**RHOBTB2 (Rho-related BTB domain-containing protein 2), Homo sapiens**

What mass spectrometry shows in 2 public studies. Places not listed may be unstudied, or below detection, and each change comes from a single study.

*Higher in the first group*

• MLN4924 (2 µM, 6 h) vs DMSO — human HEK293T cells — quantified only in MLN4924 6 h (n=3)
• MLN4924 (2 µM, 24 h) vs DMSO — human HEK293T cells — quantified only in MLN4924 24 h (n=3)

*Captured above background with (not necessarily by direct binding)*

• 3xFLAG-AMBRA1 pull-down vs 3xFLAG alone, both with pevonedistat — anti-FLAG pull-downs from human BT-12 atypical teratoid rhabdoid tumor cells — quantified only in BT12 AMBRA1 inhibitor (n=5)